**Glycerol-3-phosphate O-acyltransferase 1 (SCT1), Saccharomyces cerevisiae**

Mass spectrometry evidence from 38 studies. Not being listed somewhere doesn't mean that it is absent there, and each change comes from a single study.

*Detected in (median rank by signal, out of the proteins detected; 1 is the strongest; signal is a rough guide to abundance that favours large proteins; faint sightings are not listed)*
  cultured cells; #2000 of 3800 (30 studies, middle half 1700 to 2300)

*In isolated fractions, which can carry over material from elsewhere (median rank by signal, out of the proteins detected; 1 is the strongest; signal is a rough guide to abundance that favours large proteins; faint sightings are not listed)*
  cultured cells, ER membranes, Elo3 immunoisolation; #150 of 2100 (1 study)
  cultured cells, ER membranes, Rtn1 immunoisolation; #140 of 1600 (1 study)
  cultured cells, insoluble fraction; #230 of 3200 (1 study)
  cultured cells, vacuolar membrane; #420 of 2600 (1 study)
  cultured cells, carbonate-washed membranes; #500 of 2900 (1 study)
  cultured cells, nucleus; #550 of 3400 (1 study)
  cultured cells, 6,000 g pellet; #1100 of 4000 (1 study)

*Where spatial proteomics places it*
  endoplasmic reticulum; yeast cells

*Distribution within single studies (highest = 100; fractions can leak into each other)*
  fractions of cultured cells: ER membranes, Rtn1 immunoisolation 100, carbonate-washed membranes 18, crude membranes 7, whole 3
  fractions of cultured cells: 6,000 g pellet 100, 3,000 g pellet 86, 1,000 g pellet 69, 12,000 g pellet 46, down to 24,000 g pellet 11

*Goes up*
  chromatin fraction of alpha-factor G1-arrested Saccharomyces cerevisiae cells; Zeocin vs untreated, in wild-type cells: 1.4× (n=3)

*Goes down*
  Saccharomyces cerevisiae anchor-away strain cells; Hsf1 depletion with Msn2/Msn4 deletion vs control strain, at 37 °C for 30 min: 1.7× (n=3)

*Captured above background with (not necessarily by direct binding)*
  GFP-Trap pull-downs from baker's yeast cells; Utp18-GFP pull-down vs GFP alone, both with b2-DHFR clogger induced: quantified only in Utp18 clogger (n=4)
  anti-V5 pull-downs of V5-Pdr3 from W303 yeast cells vs anti-V5 pull-downs from W303 yeast cells (no V5 tag control); V5-Pdr3 pull-down vs untagged control, both under import stress: 5.1× (n=2)

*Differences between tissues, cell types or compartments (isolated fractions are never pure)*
  Saccharomyces cerevisiae cells expressing Elo3 bait grown in SCD complete medium; Elo3-isolated ER membranes vs whole cell lysate: 30× higher (n=3)
  Saccharomyces cerevisiae cells expressing Rtn1 bait grown in SCD complete medium; Rtn1-isolated ER membranes vs whole cell lysate: 24× higher (n=3)

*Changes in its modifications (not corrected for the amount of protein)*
  S641 phosphorylation (P32784): Saccharomyces cerevisiae cells grown in synthetic dextrose complete medium; rapamycin for 1 h vs untreated, in npr1 deletion cells: 1.5× higher (n=3)
  S641 phosphorylation (P32784): Saccharomyces cerevisiae BY4741 cells; starvation vs exponential growth: 5.9× lower (n=2)
  S699 phosphorylation (P32784): Saccharomyces cerevisiae BY4741 cells; starvation vs exponential growth: quantified only in Exponential (n=2)